## Rattus norvegicus Plxna1 (Plexin A1)

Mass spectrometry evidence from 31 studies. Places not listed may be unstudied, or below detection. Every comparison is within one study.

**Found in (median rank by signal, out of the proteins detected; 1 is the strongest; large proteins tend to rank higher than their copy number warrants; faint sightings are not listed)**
medial amygdala  #680 of 4500 (1 study)
frontal cortex  #820 of 5800 (2 studies, 330 to 1300)
cortical neurons  #700 of 3300 (2 studies, 650 to 750)
medial prefrontal cortex  #870 of 4500 (1 study)
hippocampus  #1400 of 4800 (7 studies, 630 to 2300)
nucleus accumbens  #1500 of 5900 (2 studies, 810 to 2200)
Sertoli cells  #1300 of 4400 (1 study)
NR8383 cells  #1600 of 6000 (1 study)
neocortex  #1300 of 3300 (1 study)
spinal cord  #2400 of 6700 (2 studies, 1600 to 3200)
heart  #2600 of 6700 (1 study)
R28 cells  #2200 of 4200 (1 study)
brain  #2200 of 3900 (3 studies, 1300 to 2500)
heart primordium  #3200 of 7200 (1 study)
primitive heart tube  #3200 of 7100 (1 study)
bone marrow mesenchymal stromal cells  #3300 of 7300 (1 study)
oligodendrocyte precursor cells  #2400 of 3400 (1 study)
trigeminal ganglion  #3100 of 4800 (1 study)
INS-1E cells  #5000 of 10000 (1 study)
testis  #3800 of 5600 (1 study)
neurointermediate lobe of pituitary  #4500 of 7000 (1 study)

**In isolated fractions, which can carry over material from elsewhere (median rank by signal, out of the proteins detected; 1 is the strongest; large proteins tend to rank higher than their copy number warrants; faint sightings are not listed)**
L6 myoblasts, membranes  #130 of 6200 (1 study)
frontal cortex, synaptosomes  #220 of 6700 (1 study)
hippocampus, synaptoneurosomes  #360 of 3800 (1 study)

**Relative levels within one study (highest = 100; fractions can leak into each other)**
fractions of INS-1E cells: nucleus 100, membranes 98, whole 56, cytoplasm 10

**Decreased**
3 days of differentiation vs undifferentiated myoblasts — membrane-enriched fraction of rat L6 myoblast cell line differentiated into myotubes — 2.1x (n=3)
7-day myotubes vs undifferentiated myoblasts — membrane-enriched fraction of rat L6 myoblast cell line differentiated into myotubes — 3x (n=3)

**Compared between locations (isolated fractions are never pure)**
cytoplasm vs total lysate — Rattus norvegicus INS-1E cells — 7.5x lower (n=3)
nucleus vs total lysate — Rattus norvegicus INS-1E cells — 1.6x higher (n=3)